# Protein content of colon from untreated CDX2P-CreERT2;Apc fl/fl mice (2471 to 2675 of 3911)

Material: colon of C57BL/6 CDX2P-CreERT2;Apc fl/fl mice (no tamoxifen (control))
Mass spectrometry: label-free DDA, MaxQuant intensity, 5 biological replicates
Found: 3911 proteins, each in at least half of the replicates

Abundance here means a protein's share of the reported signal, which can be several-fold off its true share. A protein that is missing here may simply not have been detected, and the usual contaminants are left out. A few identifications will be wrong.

| gene name | description | share (ppm) |
| --- | --- | --- |
| Klc1 | Kinesin light chain 1 | 12 |
| Eps8 | Epidermal growth factor receptor kinase substrate 8 | 12 |
| Pds5b | Sister chromatid cohesion protein PDS5 homolog B | 12 |
| Ube2z | Ubiquitin-conjugating enzyme E2 Z | 12 |
| Xpo7 | Exportin-7 | 12 |
| Stx5 | Syntaxin-5 | 12 |
| Gga1 | ADP-ribosylation factor-binding protein GGA1 | 12 |
| Gpt | Alanine aminotransferase 1 | 12 |
| Sdcbp | Syntenin-1 | 12 |
| Hgs | Hepatocyte growth factor-regulated tyrosine kinase substrate | 12 |
| Mrpl10 | Large ribosomal subunit protein uL10m | 12 |
| Fkbp8 | Peptidyl-prolyl cis-trans isomerase FKBP8 | 12 |
| Cul2 | Cullin-2 | 12 |
| Atp1b3 | Sodium/potassium-transporting ATPase subunit beta-3 | 12 |
| Lactb2 | Endoribonuclease LACTB2 | 12 |
| Gys1 | Glycogen [starch] synthase, muscle | 12 |
| Faah | Fatty-acid amide hydrolase 1 | 12 |
| Entpd1 | Ectonucleoside triphosphate diphosphohydrolase 1 | 12 |
| Taco1 | Translational activator of cytochrome c oxidase 1 | 12 |
| Sco1 | Protein SCO1 homolog, mitochondrial | 12 |
| Poldip2 | Polymerase delta-interacting protein 2 | 12 |
| Ripk3 | Receptor-interacting serine/threonine-protein kinase 3 | 12 |
| Lss | Lanosterol synthase | 11 |
| Nt5c2 | Cytosolic purine 5'-nucleotidase | 11 |
| Fbll1 | RNA 2'-O-methyltransferase FBLL1 | 11 |
| Slc20a1 | Sodium-dependent phosphate transporter 1 | 11 |
| Ugt2b17 | UDP-glucuronosyltransferase 2B17 | 11 |
| Atp8b1 | Phospholipid-transporting ATPase IC | 11 |
| RtcA | RNA 3'-terminal phosphate cyclase | 11 |
| Gbp1 | Guanylate-binding protein 1 | 11 |
| Npm3 | Nucleoplasmin-3 | 11 |
| Smarcd2 | SWI/SNF-related matrix-associated actin-dependent regulator of chromatin subfamily D member 2 | 11 |
| Ssbp1 | Single-stranded DNA-binding protein, mitochondrial | 11 |
| Stard5 | StAR-related lipid transfer protein 5 | 11 |
| Nedd4l | E3 ubiquitin-protein ligase NEDD4-like | 11 |
| Slc44a4 | Choline transporter-like protein 4 | 11 |
| P01636 | Ig kappa chain V-V region MOPC 149 | 11 |
| Cog1 | Conserved oligomeric Golgi complex subunit 1 | 11 |
| Pfdn6 | Prefoldin subunit 6 | 11 |
| Fcsk | L-fucose kinase | 11 |
| Mpp1 | 55 kDa erythrocyte membrane protein | 11 |
| Edem3 | ER degradation-enhancing alpha-mannosidase-like protein 3 | 11 |
| Kif13a | Kinesin-like protein KIF13A | 11 |
| Prkg1 | cGMP-dependent protein kinase 1 | 11 |
| Itih5 | Inter-alpha-trypsin inhibitor heavy chain H5 | 11 |
| Map1lc3b | Microtubule-associated protein 1 light chain 3 beta | 11 |
| Clasp1 | CLIP-associating protein 1 | 11 |
| Rad21 | Double-strand-break repair protein rad21 homolog | 11 |
| Kif23 | Kinesin-like protein KIF23 | 11 |
| Mt1 | Metallothionein-1 | 11 |
| Col1a2 | Collagen alpha-2(I) chain | 11 |
| Hspbp1 | Hsp70-binding protein 1 | 11 |
| Tpmt | Thiopurine S-methyltransferase | 11 |
| Ddx18 | ATP-dependent RNA helicase DDX18 | 11 |
| Pelp1 | Proline-, glutamic acid- and leucine-rich protein 1 | 11 |
| Dnajc11 | DnaJ homolog subfamily C member 11 | 11 |
| Nfkb2 | Nuclear factor NF-kappa-B p100 subunit | 11 |
| Abhd12 | Lysophosphatidylserine lipase ABHD12 | 11 |
| Paox | Peroxisomal N(1)-acetyl-spermine/spermidine oxidase | 11 |
| Bcam | Basal cell adhesion molecule | 11 |
| Soat1 | Sterol O-acyltransferase 1 | 11 |
| Pde12 | 2',5'-phosphodiesterase 12 | 11 |
| Cd109 | CD109 antigen | 11 |
| Aamdc | Mth938 domain-containing protein | 11 |
| Cirbp | Cold-inducible RNA-binding protein | 11 |
| Map3k20 | Mitogen-activated protein kinase kinase kinase 20 | 11 |
| Pfdn2 | Prefoldin subunit 2 | 11 |
| Zbtb8os | Protein archease | 11 |
| Entpd2 | Ectonucleoside triphosphate diphosphohydrolase 2 | 11 |
| Mrpl39 | Large ribosomal subunit protein mL39 | 11 |
| Sin3a | Paired amphipathic helix protein Sin3a | 11 |
| Gucy2d | Guanylate cyclase D | 11 |
| Arhgef16 | Rho guanine nucleotide exchange factor 16 | 11 |
| Mecp2 | Methyl-CpG-binding protein 2 | 11 |
| Dpp7 | Dipeptidyl peptidase 2 | 11 |
| Coasy | Bifunctional coenzyme A synthase | 11 |
| Mboat1 | Membrane-bound glycerophospholipid O-acyltransferase 1 | 11 |
| Tmx3 | Protein disulfide-isomerase TMX3 | 11 |
| Nup62 | Nuclear pore glycoprotein p62 | 11 |
| Rab27a | Ras-related protein Rab-27A | 11 |
| Trappc3 | Trafficking protein particle complex subunit 3 | 11 |
| Rgs10 | Regulator of G-protein signaling 10 | 11 |
| Cmpk2 | UMP-CMP kinase 2, mitochondrial | 11 |
| Tmem167a | Protein kish-A | 11 |
| C4b | Complement C4-B | 11 |
| Sart3 | Spliceosome associated factor 3, U4/U6 recycling protein | 11 |
| Aspscr1 | Tether containing UBX domain for GLUT4 | 11 |
| Cog2 | Conserved oligomeric Golgi complex subunit 2 | 11 |
| Necap2 | Adaptin ear-binding coat-associated protein 2 | 11 |
| Ppp2r5a | Serine/threonine-protein phosphatase 2A 56 kDa regulatory subunit alpha isoform | 11 |
| Gap43 | Neuromodulin | 10 |
| Rab27b | Ras-related protein Rab-27B | 10 |
| Cdk5 | Cyclin-dependent kinase 5 | 10 |
| Chmp2b | Charged multivesicular body protein 2b | 10 |
| Rdh16 | Retinol dehydrogenase 16 | 10 |
| Naa25 | N-alpha-acetyltransferase 25, NatB auxiliary subunit | 10 |
| Lig1 | DNA ligase 1 | 10 |
| Pbxip1 | Pre-B-cell leukemia transcription factor-interacting protein 1 | 10 |
| Nhsl3 | NHS-like protein 3 | 10 |
| Ldah | Lipid droplet-associated hydrolase | 10 |
| Ppp6r1 | Serine/threonine-protein phosphatase 6 regulatory subunit 1 | 10 |
| Sort1 | Sortilin | 10 |
| Eif2b1 | Translation initiation factor eIF2B subunit alpha | 10 |
| Msrb3 | Methionine-R-sulfoxide reductase B3, mitochondrial | 10 |
| Tspan15 | Tetraspanin-15 | 10 |
| Prpf6 | Pre-mRNA-processing factor 6 | 10 |
| Aqp1 | Aquaporin-1 | 10 |
| Cmtr1 | Cap-specific mRNA (nucleoside-2'-O-)-methyltransferase 1 | 10 |
| Hspa14 | Heat shock 70 kDa protein 14 | 10 |
| Ufl1 | E3 UFM1-protein ligase 1 | 10 |
| Pspc1 | Paraspeckle component 1 | 10 |
| Mfsd10 | Major facilitator superfamily domain-containing protein 10 | 10 |
| Mrpl28 | Large ribosomal subunit protein bL28m | 10 |
| Hnf4a/Hnf4g | Hepatocyte nuclear factor 4-alpha | 10 |
| Lsm4 | U6 snRNA-associated Sm-like protein LSm4 | 10 |
| Itih1 | Inter-alpha-trypsin inhibitor heavy chain H1 | 10 |
| Sh2d4a | SH2 domain-containing protein 4A | 10 |
| Crkl | Crk-like protein | 10 |
| Usp39 | Ubiquitin carboxyl-terminal hydrolase 39 | 10 |
| Ddx31 | ATP-dependent DNA helicase DDX31 | 10 |
| Nrbp1 | Nuclear receptor-binding protein | 10 |
| Rab11fip1 | Rab11 family-interacting protein 1 | 10 |
| Slc12a6/Slc12a4 | Solute carrier family 12 member 6 | 10 |
| Dock1 | Dedicator of cytokinesis protein 1 | 10 |
| Gigyf2 | GRB10-interacting GYF protein 2 | 10 |
| Stx4 | Syntaxin-4 | 10 |
| Pafah2 | Platelet-activating factor acetylhydrolase 2, cytoplasmic | 10 |
| Ppp1r21 | Protein phosphatase 1 regulatory subunit 21 | 10 |
| Prrc2c | Protein PRRC2C | 9.9 |
| Tmed5 | Transmembrane emp24 domain-containing protein 5 | 9.9 |
| Cog7 | Conserved oligomeric Golgi complex subunit 7 | 9.9 |
| Gtf3c4 | General transcription factor 3C polypeptide 4 | 9.9 |
| Clpx | ATP-dependent clpX-like chaperone, mitochondrial | 9.9 |
| Slc35a3 | UDP-N-acetylglucosamine transporter | 9.9 |
| Ccdc22 | Coiled-coil domain-containing protein 22 | 9.9 |
| Wasl | Actin nucleation-promoting factor WASL | 9.9 |
| Ndufb8 | NADH dehydrogenase [ubiquinone] 1 beta subcomplex subunit 8, mitochondrial | 9.8 |
| Fnta | Protein farnesyltransferase/geranylgeranyltransferase type-1 subunit alpha | 9.8 |
| Fmr1 | Fragile X messenger ribonucleoprotein 1 | 9.8 |
| Trmt112 | Multifunctional methyltransferase subunit TRM112-like protein | 9.8 |
| Mrpl53 | Large ribosomal subunit protein mL53 | 9.8 |
| Fadd | FAS-associated death domain protein | 9.8 |
| Etv6 | Transcription factor ETV6 | 9.8 |
| Macrod1 | ADP-ribose glycohydrolase MACROD1 | 9.8 |
| Ear1 | Eosinophil cationic protein 1 | 9.7 |
| Cbr2 | Carbonyl reductase [NADPH] 2 | 9.7 |
| Plekha7 | Pleckstrin homology domain-containing family A member 7 | 9.7 |
| Naprt | Nicotinate phosphoribosyltransferase | 9.7 |
| Mtm1 | Myotubularin | 9.7 |
| Aldoc | Fructose-bisphosphate aldolase C | 9.7 |
| Cds1 | Phosphatidate cytidylyltransferase 1 | 9.7 |
| Spryd4 | SPRY domain-containing protein 4 | 9.7 |
| Colgalt1 | Procollagen galactosyltransferase 1 | 9.7 |
| Lhpp | Phospholysine phosphohistidine inorganic pyrophosphate phosphatase | 9.7 |
| Nt5e | 5'-nucleotidase | 9.7 |
| Cox7c | Cytochrome c oxidase subunit 7C, mitochondrial | 9.6 |
| Mb | Myoglobin | 9.6 |
| Mmp14 | Matrix metalloproteinase-14 | 9.6 |
| Epn1 | Epsin-1 | 9.6 |
| Prp4k | Serine/threonine-protein kinase PRP4 homolog | 9.6 |
| Relch | RAB11-binding protein RELCH | 9.6 |
| Msr1 | Macrophage scavenger receptor types I and II | 9.6 |
| Fbxo22 | F-box only protein 22 | 9.6 |
| Brix1 | Ribosome biogenesis protein BRX1 homolog | 9.6 |
| Tnpo2 | Transportin-2 | 9.5 |
| Rnase4 | Ribonuclease 4 | 9.5 |
| Hat1 | Histone acetyltransferase type B catalytic subunit | 9.5 |
| Tom1l2 | TOM1-like protein 2 | 9.5 |
| Tcaf2 | TRPM8 channel-associated factor 2 | 9.5 |
| Stk4/Stk3 | Serine/threonine-protein kinase 4 | 9.5 |
| Tor1b | Torsin-1B | 9.4 |
| Ano10 | Anoctamin-10 | 9.4 |
| Rcn3 | Reticulocalbin-3 | 9.4 |
| Nhej1 | Non-homologous end-joining factor 1 | 9.4 |
| Cnpy4 | Protein canopy homolog 4 | 9.4 |
| Bcl2l13 | Bcl-2-like protein 13 | 9.4 |
| Stx17 | Syntaxin-17 | 9.4 |
| Herc4 | Probable E3 ubiquitin-protein ligase HERC4 | 9.3 |
| Oxsm | 3-oxoacyl-[acyl-carrier-protein] synthase, mitochondrial | 9.3 |
| Igf2r | Cation-independent mannose-6-phosphate receptor | 9.3 |
| Hsd17b8 | (3R)-3-hydroxyacyl-CoA dehydrogenase | 9.3 |
| Mrps31 | Small ribosomal subunit protein mS31 | 9.3 |
| Mrpl40 | Large ribosomal subunit protein mL40 | 9.2 |
| Mrto4 | mRNA turnover protein 4 homolog | 9.2 |
| Tomm20 | Mitochondrial import receptor subunit TOM20 homolog | 9.2 |
| Eps15l1 | Epidermal growth factor receptor substrate 15-like 1 | 9.2 |
| Pip4k2c | Phosphatidylinositol 5-phosphate 4-kinase type-2 gamma | 9.2 |
| Arfip2 | Arfaptin-2 | 9.2 |
| Ppp2r5e | Serine/threonine-protein phosphatase 2A 56 kDa regulatory subunit epsilon isoform | 9.2 |
| Nfic/Nfix/Nfib | Nuclear factor 1 C-type | 9.2 |
| Hsdl2 | Hydroxysteroid dehydrogenase-like protein 2 | 9.2 |
| Bag3 | BAG family molecular chaperone regulator 3 | 9.2 |
| Tmem87a | Transmembrane protein 87A | 9.1 |
| Serf2 | Small EDRK-rich factor 2 | 9.1 |
| Cask | Peripheral plasma membrane protein CASK | 9.1 |
| Cpsf3 | Cleavage and polyadenylation specificity factor subunit 3 | 9.1 |
| Strn | Striatin | 9.1 |
| Sun1 | SUN domain-containing protein 1 | 9.1 |
| Srpk1 | SRSF protein kinase 1 | 9.1 |
| Bpnt2 | Golgi-resident adenosine 3',5'-bisphosphate 3'-phosphatase | 9 |
| Seh1l | Nucleoporin SEH1 | 9 |
| Gk | Glycerol kinase | 9 |
| Smc2 | Structural maintenance of chromosomes protein 2 | 9 |
| Vta1 | Vacuolar protein sorting-associated protein VTA1 homolog | 9 |
| Ints3 | Integrator complex subunit 3 | 9 |